**Homo sapiens PTOV1 (Prostate tumor-overexpressed gene 1 protein)**

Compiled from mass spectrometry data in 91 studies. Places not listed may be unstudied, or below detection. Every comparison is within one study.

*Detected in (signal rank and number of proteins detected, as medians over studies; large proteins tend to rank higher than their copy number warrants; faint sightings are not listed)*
heart left ventricle	#1300 of 5500 (1 study)
hESC-derived organoids	#2600 of 7200 (1 study)
HT-29 cells	#3500 of 7500 (1 study)
MD55A3 cells	#3800 of 7700 (1 study)
iPSC-derived dopaminergic neurons	#4100 of 8800 (1 study)
HepG2 cells	#3900 of 7800 (12 studies, middle half 3600 to 4500)
HEK293 cells	#4800 of 8700 (5 studies, 4300 to 7500)
IMR-90 cells	#4500 of 7500 (1 study)
HEK293T cells	#4900 of 8600 (3 studies, 4400 to 5400)
LM2 cells	#4700 of 7400 (1 study)
adrenal gland	#4400 of 6300 (1 study)
induced pluripotent stem cells	#5000 of 8000 (4 studies, 4400 to 6300)
QBI-293 cells	#4700 of 7000 (1 study)
Flp-In T-REx 293 cells	#5100 of 8300 (1 study)
HMC3 cells	#5200 of 8200 (1 study)
SUM159PT cells	#4900 of 7200 (1 study)
MCF-7 cells	#5000 of 7400 (1 study)
MV4-11 cells	#5100 of 7400 (1 study)
SK-N-BE(2) cells	#5100 of 7600 (1 study)
D283 Med cells	#5800 of 9600 (1 study)
U2OS cells	#5600 of 8700 (1 study)
embryoid bodies	#6200 of 9500 (1 study)
HT-1080 cells	#6100 of 8900 (1 study)
embryonic stem cells	#6200 of 9000 (1 study)
PC-3 cells	#6200 of 9000 (1 study)
T-REx-293 cells	#6200 of 8900 (1 study)
HCT116 cells	#6900 of 11000 (1 study)
SK-MEL-28 cells	#6900 of 11000 (1 study)
SH-SY5Y cells	#6400 of 9400 (1 study)
kidney tubular epithelial cells	#6400 of 9200 (1 study)
MDA-MB-468 cells	#7100 of 11000 (1 study)
LS180 cells	#7400 of 11000 (1 study)

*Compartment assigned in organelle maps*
cytosol	NCI-H1568 cells
cytosol, including cytoskeleton	HCC827 cells

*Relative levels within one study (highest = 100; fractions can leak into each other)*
HCC1419 cells 100, MCF7 cells 84, CAL-51 cells 76, T47D cells 72, down to SUM149PT cells 38
Jurkat cells 100, KARPAS-45 cells 77, NALM-6 cells 73, MOLT-4 cells 72, down to COG-LL-356h cells 19

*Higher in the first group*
adrenal gland tissue from children; adrenocortical tumour vs normal adrenal tissue: 2× (n=32)
primary B cells isolated from human peripheral blood and cultured; EBV infection (2 days) vs uninfected: 2.3× (n=3)
human Calu-3 lung adenocarcinoma cells; ancestral SARS-CoV-2 (3 days) vs not infected: 1.7× (n=3)
human HCT-116 colon cancer cells; CB039 (24 h) vs DMSO: 1.6× (n=4)
cytosolic fraction of human HEK293 cells; MG132 vs untreated, in wild type: 2.1× (n=3)
cytosolic fraction of human HEK293 cells; MG132 vs untreated, in Tim8b knockout: 2.4× (n=3)
human HEK293 cells; MG132 vs untreated, in wild type: 4.2× (n=3)
human HEK293 cells; MG132 vs untreated, in Tim8b knockout: 4.6× (n=3)
human HEK293 cells; MFN2-FLAG re-expression vs MFN2 knockout: 1.6× (n=5)
human HEK293 Flp-In T-REx cells expressing PSMA4-miniTurbo; MG132 (20 µM, 4 h) vs untreated: 2.6× (n=4)
human HEK293T cells; chronic heat stress 39 °C for 1 day vs 37 °C, wild type: 2.1× (n=3)
human HEK293T cells; chronic heat stress 39 °C for 4 days vs 37 °C, Hsp90α knockout: 1.6× (n=3)
human HFFF-TERT fibroblasts; MG132 (from 2 h after infection) vs no MG132, in vaccinia virus infection at 12 h: 3.9× (n=3)
human HT-1080 fibrosarcoma cells; elesclomol with CuCl2 vs vehicle (DMSO): 1.7× (n=3)
human HT-1080 cells; NCGC-6782 (1 µM, 24 h) vs DMSO: 4.4× (n=4)
human HT-1080 cells; PSTK knockout vs wild type, both treated with BSO: 1.6× (n=5)
human HT-1080 cells; BSO vs untreated, in PSTK knockout cells: 1.7× (n=5)
proliferative early-passage human IMR90 lung fibroblasts; DMAG-17 (3 days) vs untreated: 1.6× (n=3)
human IMR90 lung fibroblasts; 8 uM Bortezomib (4 h) vs untreated, proliferative cells: 3.2× (n=4)
human IMR90 lung fibroblasts; 8 uM Bortezomib (4 h) vs untreated, senescent cells: 3.3× (n=4)
H9 human embryonic stem cells differentiating into induced neurons by NGN2 induction; day 1 vs day 0 of neuronal differentiation: 1.5× (n=2)
human OPM2 multiple myeloma cells; 100 nM carfilzomib (4 h) vs DMSO: 1.4× (n=3)
human OPM2 multiple myeloma cells; 3 nM carfilzomib (16 h) vs DMSO: 1.6× (n=3)
human VCaP prostate cancer cells after 2 days in hormone-deprived medium; 1 nM R1881 for 14 h vs DMSO: 2.1× (n=3)
human VCaP prostate cancer cells after 2 days in hormone-deprived medium; 1 nM R1881 for 28 h vs DMSO: 2× (n=3)

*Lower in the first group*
human A549-ACE2 cells; SARS-CoV-2 infection (24 h) vs uninfected: 2× (n=2)
differentiated polarized monolayers of human ARPE-19 cells; LPS (24 h) vs untreated: 1.4× (n=3)
human Calu-3 cells; SARS-CoV-2 infection (24 h) vs mock: 2.4× (n=3)
10-week cortical organoids differentiated from human induced pluripotent stem cells vs human induced pluripotent stem cells (UCLiOO017-A-1 line); cortical organoids (IDMA medium) vs undifferentiated iPSCs: 1.9× (n=3)
cultured human cells (FamC set); Torin vs DMSO: 1.4× (n=4)
human D425 medulloblastoma cells; C7 (10 µM, 1 h) vs DMSO, both stimulated with bFGF: 1.9× (n=3)
embryoid bodies differentiated from human H9 embryonic stem cells vs human H9 embryonic stem cells; embryoid body differentiation vs undifferentiated stem cells: 1.3× (n=3)
embryoid bodies differentiated from human HS980 embryonic stem cells vs human HS980 embryonic stem cells; embryoid body differentiation vs undifferentiated stem cells: 1.3× (n=3)
patient-derived GNS166 glioma stem cells cultured as adherent neural stem cell cultures; 5 µM FRB44 vs untreated: 1.8× (n=4)
human HEK293 cells; BI03058451 (1 µM, 24 h) vs DMSO: 3.9× (n=3)
human HEK293 cells; cycloheximide (100 µg/ml, 24 h) vs DMSO: 3.9× (n=3)
human HEK293 cells; CC-885 (1 µM, 24 h) vs DMSO: 3.5× (n=3)
human HEK293 cells; MFN2 knockout vs wild type: 1.7× (n=5)
human HEK293 cells; COX6B1 knockout vs wild type: 2.1× (n=3)
human HEK cells with inducible His-tagged SPG7; doxycycline-induced SPG7 E409Q vs uninduced (DMSO): 2.3× (n=5)
human HepG2 hepatoma cells; diclofenac plus interleukin-6 vs interleukin-6 alone: 1.8× (n=3)
human HepG2 hepatoma cells; diclofenac vs DMSO vehicle: 1.8× (n=3)
human HT29 colorectal cancer cells; PHD2 and GSTP1 double knockout vs control: 1.5× (n=3)
NP-40-soluble fraction of human IMR90 lung fibroblasts; replicative senescent vs proliferative: 1.5× (n=4)
proliferative early-passage human IMR90 lung fibroblasts; Inflachromene (5 days) vs untreated: 1.9× (n=3)
induced hepatocytes differentiated from human iPSCs in culture vs human induced pluripotent stem cells; induced hepatocytes vs iPSCs, both control: quantified only in iPSC control (n=5)
human iPSC-derived cells carrying doxycycline-inducible NGN2, cultured feeder-free; day 7 of neuronal induction vs undifferentiated iPSCs: 2.7× (n=3)
human iPSC-derived cardiomyocytes; day 60 vs day 5 of maturation, wild type: 3.1× (n=3)
human induced pluripotent stem cells differentiated into keratinocytes in culture; day 17 of differentiation vs day 0: 1.7× (n=5)
human KOLF2.1J iPSCs differentiated into neurons in culture; day 7 of neuronal differentiation vs undifferentiated iPSCs: 2× (n=5)
human KOLF2.1J iPSCs differentiated into neurons in culture; day 10 of neuronal differentiation vs undifferentiated iPSCs: 2.3× (n=5)
human KOLF2.1J iPSCs differentiated into neurons in culture; day 14 of neuronal differentiation vs undifferentiated iPSCs: 2.1× (n=5)
human KOLF2.1J iPSCs differentiated into neurons in culture; day 21 of neuronal differentiation vs undifferentiated iPSCs: 2.1× (n=5)
human KOLF2.1J iPSCs differentiated into neurons in culture; day 28 of neuronal differentiation vs undifferentiated iPSCs: 1.9× (n=5)
human LNCaP cells; compound T (48 h) vs DMSO: quantified only in LNCaP DMSO (n=3)
human MCF7 breast cancer cells; tamoxifen-resistant (TAMR) vs parental, both serum-starved and unstimulated: 2.3× (n=3)
human MDA-MB-231 breast cancer cells; palbociclib (7 days) vs DMSO, serum-free medium for the last 24 h: 1.3× (n=3)
human NCI-H1944 lung adenocarcinoma cells; IFN-γ (24 h) vs no IFN-γ, both with PTP4A1 siRNA: 1.4× (n=3)
human NCI-H1944 lung adenocarcinoma cells; IFN-γ (48 h) vs no IFN-γ, both with PTP4A1 siRNA: 1.6× (n=3)
human NCI-H660 cells; compound T (48 h) vs DMSO: 1.7× (n=3)
in vitro differentiated human SGBS adipocytes; 10 µM TBBPA vs DMSO (8 days): quantified only in DMSO 8 days (n=4)
human SH-SY5Y neuroblastoma cells; differentiation for 10 days vs undifferentiated, wild type: 2× (n=3)
human U251 glioblastoma cells under continuous temozolomide treatment; temozolomide for 3 days vs untreated: 1.5× (n=5)
human VL-17A cells (HepG2 derivative overexpressing alcohol dehydrogenase and CYP2E1); 100 mM ethanol for 48 h vs untreated: 1.8× (n=5)

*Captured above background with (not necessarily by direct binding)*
anti-FLAG pull-downs from human BT-12 atypical teratoid rhabdoid tumor cells; 3xFLAG-AMBRA1 pull-down vs 3xFLAG alone, both with pevonedistat: quantified only in BT12 AMBRA1 inhibitor (n=5)
anti-FLAG pull-downs from human BT-16 atypical teratoid rhabdoid tumor cells; 3xFLAG-AMBRA1 pull-down vs 3xFLAG alone, both with pevonedistat: 2.8× (n=5)
anti-FLAG pull-downs from human CHLA-266 atypical teratoid rhabdoid tumor cells; 3xFLAG-AMBRA1 pull-down vs 3xFLAG alone, both with pevonedistat: quantified only in CHLA266 AMBRA1 inhibitor (n=5)
anti-FLAG/STREP affinity purifications from human HEK293T cells; FLAG-STREP-Elongin-C/MYC-Elongin-B pull-down vs FLAG-STREP empty vector pull-down: quantified only in Elongin-C bait (n=3)
anti-FLAG pull-downs from human HEK293T cells expressing dCas9 and a CXCR4-targeting gRNA; MCP-BEL1-VP16x2 pull-down vs unfused MCP pull-down: quantified only in BEL1-VP16x2 (n=4)
anti-FLAG pull-downs from human HEK293T cells expressing dCas9 and a CXCR4-targeting gRNA; MCP-VP16x2-BEL1 pull-down vs unfused MCP pull-down: quantified only in VP16x2-BEL1 (n=4)
anti-FLAG pull-downs from human HEK293T cells expressing dCas9 and a CXCR4-targeting gRNA; MCP-VIRF2-ICP4-11-MLLx3 pull-down vs unfused MCP pull-down: quantified only in VIRF2-ICP4-MLLx3 (n=4)
anti-GFP pull-downs from human MDA-MB-231 breast cancer cells stably expressing GFP or GFP-PRICKLE1; GFP-PRICKLE1 pull-down vs GFP alone: quantified only in GFP-PRICKLE1 (n=2)
streptavidin pull-downs of biotinylated proteins from human RKO cells expressing TurboID-TRIM52 vs streptavidin pull-downs of biotinylated proteins from human RKO cells expressing TurboID-EGFP; TurboID-TRIM52 pull-down vs TurboID-EGFP pull-down, both with epoxomicin: 27× (n=3)

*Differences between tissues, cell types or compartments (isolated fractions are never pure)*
Homo sapiens; HepG2 cells vs PH5CH hepatocytes: 2.6× higher (n=3)

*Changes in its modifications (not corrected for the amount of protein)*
S34 phosphorylation (Q86YD1): human RPE-1 retinal pigment epithelial cells; DYRK1A(WT)-SFB overexpression vs parental: 1.5× higher (n=4)
S34 phosphorylation (Q86YD1): human RPE-1 retinal pigment epithelial cells; kinase-dead DYRK1A(K188R)-SFB vs wild-type DYRK1A-SFB overexpression: 1.5× lower (n=4)
S36 phosphorylation (Q86YD1): human 5637 bladder cancer cells; hypoxia and glucose deprivation vs normoxia and glucose-replete: quantified only in 5637 normoxia (n=3)
S36 phosphorylation (Q86YD1): human PANC-1 pancreatic carcinoma cells; vvDD-IL2 vaccinia virus infection vs mock: 1.7× lower (n=4)
S36 phosphorylation (Q86YD1): human RPE1 epithelial cells; DYRK1B-SFB overexpression (doxycycline, 36 h) vs DYRK1B control line: 4.9× lower (n=2)
S36 phosphorylation (Q86YD1): human SW-480 colorectal adenocarcinoma cells; LB-100 (4 µM, 12 h) vs untreated: 1.9× lower (n=4)
S40 phosphorylation (Q86YD1): human cardiac myocytes (HCM) in culture; 10% serum (10 min) vs untreated: 1.9× lower (n=4)
S40 phosphorylation (Q86YD1): human RPE1 epithelial cells; DYRK1B-SFB overexpression (doxycycline, 36 h) vs DYRK1B control line: 1.4× higher (n=2)
S53 phosphorylation (Q86YD1): human PANC-1 pancreatic carcinoma cells; vvDD-IL2 vaccinia virus infection vs mock: 1.8× lower (n=4)
S53 phosphorylation (Q86YD1): human SW-480 colorectal adenocarcinoma cells; LB-100 (4 µM, 12 h) vs untreated: 1.9× lower (n=4)
S73 phosphorylation (Q86YD1): human BT-474 cells; 10% serum (10 min) vs untreated: 3× higher (n=4)
S73 phosphorylation (Q86YD1): human DLD-1 cells; 10% serum (10 min) vs untreated: 4.3× higher (n=4)
S73 phosphorylation (Q86YD1): human HaCaT cells; 10% serum (10 min) vs untreated: 8.9× higher (n=4)
S73 phosphorylation (Q86YD1): human ML-1 cells; 10% serum (10 min) vs untreated: 3.2× higher (n=4)
S73 phosphorylation (Q86YD1): human MM.1S multiple myeloma cells; 18 nM carfilzomib (24 h) vs DMSO: 15× higher (n=3)
Y286 phosphotyrosine (Q86YD1): human TMD8 lymphoma cells expressing BTK; pirtobrutinib vs DMSO in wild-type BTK cells: 1.6× lower (n=2)
Y286 phosphotyrosine (Q86YD1): human TMD8 lymphoma cells expressing BTK; pirtobrutinib vs DMSO in BTK L528W cells: 2.1× lower (n=3)